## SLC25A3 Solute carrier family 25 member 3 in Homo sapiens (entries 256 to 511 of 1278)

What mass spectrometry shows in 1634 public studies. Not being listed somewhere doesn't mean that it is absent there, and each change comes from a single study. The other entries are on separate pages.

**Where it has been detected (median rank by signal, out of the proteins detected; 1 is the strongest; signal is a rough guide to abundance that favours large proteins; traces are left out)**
• HT-1080 cells | #210 of 5000 (5 studies, 150 to 270)
• telencephalic organoids | #230 of 5900 (1 study)
• CHP-212 cells | #130 of 1900 (1 study)
• CD34+ bone marrow cells | #190 of 4100 (1 study)
• 3D bone model | #180 of 3300 (1 study)
• chronic lymphocytic leukemia cells | #190 of 3800 (3 studies, 89 to 280)
• ascending colon | #140 of 2300 (1 study)
• A673 cells | #230 of 5900 (2 studies, 120 to 350)
• oral squamous cell carcinoma | #200 of 4600 (1 study)
• jejunal enteroids | #250 of 6700 (1 study)
• craniopharyngioma | #180 of 3600 (1 study)
• prostate cancer organoids | #260 of 7100 (1 study)
• high-grade glioma | #180 of 3500 (2 studies, 95 to 270)
• AGS cells | #220 of 5300 (3 studies, 160 to 240)
• organotypic epidermis | #260 of 6700 (1 study)
• MCF10A cells | #210 of 4500 (10 studies, middle half 110 to 480)
• pericytes (Homo sapiens with Human immunodeficiency virus 1 with Severe acute respiratory syndrome coronavirus 2) | #250 of 6500 (1 study)
• hepatocyte-like cells | #180 of 3300 (1 study)
• SUM159PT cells | #240 of 5600 (6 studies, 99 to 740)
• Caco-2 cells (Homo sapiens with Severe acute respiratory syndrome coronavirus 2) | #230 of 5100 (4 studies, 130 to 740)
• tumor pericytes | #240 of 5600 (1 study)
• triple-negative breast cancer cells | #150 of 2300 (1 study)
• iPSC-derived podocytes | #190 of 3400 (1 study)
• HFE145 cells | #160 of 2400 (1 study)
• ML-2 cells | #240 of 5800 (1 study)
• SEM cells | #290 of 8100 (1 study)
• HD-MB03 cells | #210 of 4300 (2 studies, 91 to 330)
• iPSC-derived neural cells | #290 of 8300 (1 study)
• enteroids | #260 of 6300 (1 study)
• ovarian tumor | #280 of 7300 (3 studies, 120 to 280)
• THP-1 cells (Homo sapiens with Semliki Forest virus) | #230 of 4900 (1 study)
• skeletal muscle organoids | #98 of 920 (1 study)
• alveolar type 2 epithelial cells | #160 of 2600 (1 study)
• HAP1 cells | #270 of 7000 (12 studies, middle half 220 to 390)
• MDA-MB-231 cells | #210 of 4200 (39 studies, middle half 110 to 350)
• entorhinal cortex | #230 of 4800 (1 study)
• hepatocytes | #200 of 3500 (7 studies, 160 to 290)
• K562 cells | #250 of 5900 (24 studies, middle half 190 to 430)
• T24 cells | #250 of 5700 (3 studies, 250 to 380)
• terminal ileum | #130 of 1500 (1 study)
• UPMD2 cells | #190 of 3200 (1 study)
• double-positive cells | #250 of 5800 (1 study)
• skeletal muscle | #150 of 2100 (17 studies, middle half 120 to 230)
• oocytes | #150 of 1900 (1 study)
• cardiac fibroblasts | #190 of 3200 (2 studies, 150 to 230)
• H292 cells | #140 of 1700 (1 study)
• pericytes (Homo sapiens with Severe acute respiratory syndrome coronavirus 2) | #270 of 6500 (1 study)
• IMR-90 cells | #290 of 7500 (1 study)
• THP-1 cells | #220 of 4400 (18 studies, middle half 160 to 410)
• cerebral organoids | #250 of 5400 (9 studies, middle half 150 to 540)
• A375 cells | #260 of 5800 (15 studies, middle half 240 to 530)
• H1975 cells | #190 of 3000 (1 study)
• SK-N-BE(2) cells | #280 of 6600 (2 studies, 200 to 360)
• kidney tubular epithelial cells | #330 of 9200 (1 study)
• RERF-LC-KJ cells | #190 of 3300 (1 study)
• iPSC-derived astrocytes (Homo sapiens with JC polyomavirus) | #300 of 7600 (1 study)
• neurons | #260 of 5800 (1 study)
• aortic endothelial cells | #270 of 6100 (2 studies, 160 to 380)
• SK-MEL-147 cells | #310 of 8000 (1 study)
• HPNE cells | #240 of 4900 (1 study)
• endothelial colony forming cells | #320 of 8300 (1 study)
• UPMM2 cells | #190 of 3000 (1 study)
• SiHa cells (Homo sapiens with Human papillomavirus type 16) | #220 of 3900 (1 study)
• lung adenocarcinoma cells | #260 of 5600 (3 studies, 120 to 400)
• brain microvascular endothelial cells | #240 of 4900 (5 studies, 150 to 590)
• naive B cells | #200 of 3300 (2 studies, 52 to 350)
• MKL-1 cells (Homo sapiens with Merkel cell polyomavirus) | #220 of 3900 (1 study)
• placenta barrier model | #300 of 7000 (1 study)
• HT-29 cells | #300 of 7100 (6 studies, 78 to 1000)
• iPSC-derived skeletal muscle cells | #120 of 1200 (1 study)
• dermal lymphatic endothelial cells | #250 of 4600 (1 study)
• ReN-derived astrocytes | #180 of 2300 (1 study)
• BT-549 cells | #300 of 7000 (3 studies, 260 to 700)
• pancreatic cancer cells | #290 of 6300 (3 studies, 180 to 1100)
• A549 cells | #290 of 6200 (32 studies, middle half 190 to 500)
• WaGa cells (Homo sapiens with Merkel cell polyomavirus) | #240 of 4200 (1 study)
• liver | #250 of 4700 (21 studies, middle half 190 to 460)
• dermal microvascular endothelial cells | #300 of 6700 (2 studies, 100 to 500)
• HFF-1 cells | #250 of 4700 (4 studies, 180 to 460)
• HepG2 cells | #280 of 5800 (21 studies, middle half 140 to 450)
• H4 cells | #270 of 5100 (1 study)
• SK-BR-3 cells | #280 of 5600 (3 studies, 83 to 1800)
• MCF7-TR cells | #130 of 1300 (1 study)
• Kasumi-1 cells | #270 of 5200 (2 studies, 220 to 320)
• A549-ACE2 cells (Homo sapiens with Severe acute respiratory syndrome coronavirus 2) | #280 of 5700 (3 studies, 270 to 610)
• CD4+ T cells | #270 of 5200 (4 studies, 32 to 400)
• skin mast cells | #200 of 2900 (1 study)
• fibroblasts (Homo sapiens with Human betaherpesvirus 5) | #310 of 6900 (1 study)
• distal colon | #150 of 1600 (1 study)
• A549-ACE2 cells | #290 of 5700 (3 studies, 280 to 560)
• U1 cells (Homo sapiens with Human immunodeficiency virus 1) | #310 of 6400 (1 study)
• ACHN cells | #220 of 3400 (1 study)
• type 2 skeletal muscle fibers | #170 of 1900 (1 study)
• PNT1A cells | #280 of 5300 (1 study)
• MIA PaCa-2 cells | #280 of 5100 (13 studies, middle half 240 to 480)
• temporal lobe | #240 of 3800 (1 study)
• prostate tumor orthograft (Homo sapiens with Mus musculus) | #210 of 3000 (1 study)
• proximal colon | #150 of 1600 (1 study)
• A549 cells (Homo sapiens with Human adenovirus C serotype 5) | #290 of 5600 (1 study)
• skeletal muscle myotubes | #230 of 3400 (2 studies, 58 to 400)
• HEK293 cells | #290 of 5500 (51 studies, middle half 160 to 420)
• medulloblastoma | #350 of 7700 (2 studies, 280 to 420)
• NCI-H838 cells | #220 of 3100 (1 study)
• umbilical vein endothelial cells | #250 of 4100 (6 studies, 80 to 1200)
• A549-ACE2 cells (Homo sapiens with Severe acute respiratory syndrome-related coronavirus) | #300 of 5700 (1 study)
• QBI-293 cells | #330 of 7000 (1 study)
• HepAD38 cells | #260 of 4400 (1 study)
• iPSC-derived cortical neurons | #290 of 5500 (2 studies, 160 to 420)
• skeletal muscle fibers | #180 of 2200 (7 studies, 100 to 1200)
• 1411H cells | #180 of 2100 (1 study)
• monocyte-derived macrophages | #230 of 3400 (11 studies, middle half 160 to 310)
• bone marrow mesenchymal stromal cells | #280 of 4800 (2 studies, 37 to 520)
• glioblastoma | #240 of 3400 (8 studies, middle half 210 to 400)
• intestinal epithelial cell monolayers | #300 of 5500 (1 study)
• BPH1 cells | #160 of 1600 (1 study)
• paraganglioma | #240 of 3500 (1 study)
• white matter | #210 of 2600 (5 studies, 140 to 300)
• pancreas | #280 of 4500 (5 studies, 87 to 1600)
• 2102Ep cells | #230 of 3200 (1 study)
• Huh7 xenograft tumor (Homo sapiens with Mus musculus) | #270 of 4400 (1 study)
• NCI-H1975 cells | #300 of 5500 (2 studies, 300 to 310)
• ChiPS4 cells | #260 of 3900 (1 study)
• SK-N-BE(2)-C cells | #290 of 4700 (1 study)
• blood platelets | #210 of 2600 (4 studies, 120 to 400)
• SNU-387 cells | #330 of 6300 (2 studies)
• lung alveoli | #170 of 1700 (1 study)
• induced pluripotent stem cells | #350 of 7000 (20 studies, middle half 280 to 490)
• cervical squamous cell carcinoma cells | #340 of 6300 (1 study)
• Panc-1 cells | #320 of 5600 (8 studies, middle half 250 to 530)
• differentiated SH-SY5Y cells | #150 of 1300 (1 study)
• 293T cells | #310 of 5400 (2 studies, 220 to 400)
• bone marrow stromal cells | #230 of 2800 (2 studies, 130 to 320)
• MCF-7 cells | #280 of 4200 (33 studies, middle half 190 to 450)
• melanoma | #370 of 7300 (3 studies, 270 to 2200)
• memory T cells | #320 of 5500 (1 study)
• adipose tissue mast cells | #240 of 3000 (1 study)
• BEAS-2B cells | #310 of 5100 (2 studies, 280 to 340)
• neural progenitor cells | #350 of 6500 (4 studies, 270 to 450)
• adipocytes | #270 of 3700 (2 studies, 160 to 370)
• foreskin fibroblasts | #240 of 3000 (3 studies, 170 to 590)
• AsPC-1 cells | #280 of 4000 (3 studies, 200 to 820)
• DLD-1 cells | #270 of 3800 (9 studies, middle half 170 to 310)
• NB4 cells | #340 of 6000 (1 study)
• KCNR cells | #410 of 8700 (1 study)
• monocytes | #240 of 2900 (4 studies, 74 to 880)
• ovarian carcinoma | #290 of 4400 (1 study)
• C-28/I2 cells | #270 of 3800 (1 study)
• vertebra bone marrow | #330 of 5400 (1 study)
• bone marrow | #280 of 3800 (2 studies, 220 to 330)
• nasal epithelium ALI culture (Homo sapiens with Severe acute respiratory syndrome coronavirus 2) | #290 of 4300 (1 study)
• OCI-AML3 cells | #290 of 4300 (3 studies, 270 to 460)
• perirhinal cortex | #310 of 4900 (1 study)
• LUHMES cells | #310 of 4700 (2 studies, 300 to 310)
• urinary bladder | #300 of 4600 (1 study)
• leukemic stem/progenitor cells | #400 of 7800 (1 study)
• DKFZ-BT40 cells | #340 of 5600 (1 study)
• SIG-M5 cells | #340 of 5800 (1 study)
• CD8+ T cells | #220 of 2400 (4 studies, 57 to 310)
• bladder cancer cell lines | #320 of 4900 (1 study)
• NALM-6 cells | #410 of 8100 (1 study)
• AML blasts | #340 of 5800 (2 studies, 180 to 510)
• 1BR3-hTERT cells | #390 of 7400 (1 study)
• Mast97 cells | #420 of 8700 (1 study)
• SW620 cells | #320 of 5000 (6 studies, 120 to 620)
• embryonic stem cells | #380 of 7200 (5 studies, 160 to 1100)
• Jurkat cells | #340 of 5600 (19 studies, middle half 260 to 830)
• C3A cells | #270 of 3400 (1 study)
• platelets | #260 of 3100 (7 studies, 150 to 2300)
• OV81.2 cells | #390 of 7200 (1 study)
• gastric tumor tissue immune cells | #180 of 1600 (1 study)
• LS174T cells | #320 of 4700 (2 studies, 230 to 400)
• left atrial appendage | #220 of 2200 (1 study)
• Caco-2 cells | #310 of 4500 (7 studies, 61 to 3300)
• SU.86.86 cells | #410 of 7900 (1 study)
• mobilized peripheral blood CD34+ cells | #420 of 8300 (1 study)
• pancreatic stellate cells | #300 of 4200 (1 study)
• colon | #310 of 4300 (9 studies, middle half 170 to 350)
• pancreatic tumor epithelium | #260 of 3200 (1 study)
• low-grade serous ovarian carcinoma cell lines | #350 of 5500 (1 study)
• exocrine pancreas parenchyma | #230 of 2500 (1 study)
• medulloblastoma tumor | #430 of 8300 (1 study)
• HCT116 cells | #340 of 5100 (34 studies, middle half 200 to 400)
• U-937 cells | #330 of 4900 (7 studies, 180 to 1200)
• SW480 cells | #380 of 6500 (9 studies, middle half 250 to 560)
• testicular peritubular cells | #240 of 2600 (2 studies, 56 to 420)
• PC-3 and PC-3M cells | #240 of 2600 (1 study)
• naive T cells | #350 of 5400 (1 study)
• GSC456 glioblastoma stem cells | #400 of 7000 (1 study)
• HL-60 cells | #320 of 4600 (6 studies, 220 to 620)
• MelJuSo cells | #340 of 5000 (2 studies, 220 to 460)
• MAST109 cells | #440 of 8700 (1 study)
• ME-1 cells | #360 of 5800 (1 study)
• kidney tubulointerstitium | #400 of 6800 (1 study)
• GAMG cells | #400 of 7000 (2 studies, 150 to 650)
• KYSE-270 cells | #440 of 8300 (1 study)
• SH-SY5Y cells | #410 of 7100 (15 studies, middle half 260 to 560)
• iPSC-derived cardiomyocyte differentiation culture | #320 of 4400 (1 study)
• colorectal tumor | #310 of 4000 (5 studies, 130 to 390)
• pancreatic islets | #330 of 4700 (3 studies, 93 to 1500)
• HUVEC-CS cells | #380 of 5900 (1 study)
• iPSC-derived neuronal cells | #430 of 7600 (1 study)
• OCI-AML2 cells | #360 of 5200 (2 studies, 200 to 510)
• ARPE-19 cells | #400 of 6600 (2 studies, 180 to 620)
• brainstem organoids | #270 of 3000 (1 study)
• nasal epithelium ALI culture | #320 of 4300 (1 study)
• muscle-tendon tissue | #270 of 3000 (1 study)
• HGEK-16 gingival keratinocytes | #280 of 3100 (1 study)
• metastatic tumor | #230 of 2100 (1 study)
• 92-1 cells | #270 of 2900 (1 study)
• myospheres | #250 of 2500 (1 study)
• hTERT-BJ-5ta fibroblasts | #240 of 2300 (1 study)
• A431 cells | #400 of 6200 (4 studies, 330 to 480)
• pelvis bone marrow | #380 of 5500 (1 study)
• H4 neuroglioma cells | #300 of 3500 (1 study)
• esophagus | #270 of 2800 (6 studies, 100 to 1100)
• NUGC cells | #240 of 2200 (1 study)
• occipital artery | #330 of 4200 (1 study)
• LN-18 cells | #240 of 2300 (1 study)
• cancer-associated fibroblasts | #420 of 6700 (2 studies, 190 to 660)
• bone marrow mesenchymal progenitor cells | #300 of 3500 (1 study)
• SK-N-BE(2) cells (Homo sapiens with Human alphaherpesvirus 3) | #390 of 5600 (1 study)
• aortic smooth muscle cells | #380 of 5300 (1 study)
• BT-474 cells | #390 of 5600 (3 studies, 230 to 2900)
• sonicate fluid | #270 of 2700 (1 study)
• OKF6/TERT1 cells | #340 of 4100 (1 study)
• Hep3B2.1-7 cells | #420 of 6600 (1 study)
• glomeruli | #210 of 1600 (3 studies, 160 to 860)
• blastocyst | #400 of 5800 (1 study)
• brown adipocytes | #290 of 3100 (1 study)
• podocytes | #270 of 2700 (2 studies, 240 to 300)
• HGEK-16 gingival keratinocytes (Homo sapiens with Aggregatibacter aphrophilus with Aggregatibacter actinomycetemcomitans) | #300 of 3300 (1 study)
• colon organoids | #310 of 3300 (3 studies, 230 to 800)
• cortical neurons | #250 of 2200 (1 study)
• prostate tumor xenograft | #210 of 1500 (1 study)
• kidney organoids | #330 of 3800 (2 studies, 220 to 440)
• KG-1a cells | #410 of 6000 (1 study)
• hepatic progenitor cells | #310 of 3400 (1 study)
• olfactory bulb | #300 of 3000 (2 studies, 42 to 550)
• colorectal cancer organoids | #370 of 4600 (4 studies, 280 to 420)
• RKO cells | #390 of 5200 (9 studies, middle half 210 to 520)
• HEK293T cells | #390 of 5300 (45 studies, middle half 250 to 560)
• K029A cells | #440 of 6600 (1 study)
• HFFF2 cells (Homo sapiens with Human betaherpesvirus 5) | #450 of 6800 (1 study)
• KG-1 cells | #420 of 6000 (1 study)
• Ramos cells | #360 of 4500 (5 studies, 210 to 750)
• NCI-H1568 cells | #460 of 7200 (1 study)
• aortic valve | #340 of 3800 (1 study)
• frontal lobe | #300 of 3000 (1 study)
• regulatory T cells | #300 of 3100 (1 study)
• epithelium overlying fibroblastic foci | #280 of 2500 (1 study)
• HBEC3-KT cells | #380 of 4600 (1 study)
• HGEK-16 gingival keratinocytes (Homo sapiens with Aggregatibacter aphrophilus) | #320 of 3300 (1 study)
• small airway | #280 of 2600 (1 study)
• PEER cells | #320 of 3400 (1 study)
• SD-1 cells | #420 of 5700 (1 study)
• RPMI-8226 cells | #390 of 4900 (3 studies, 150 to 810)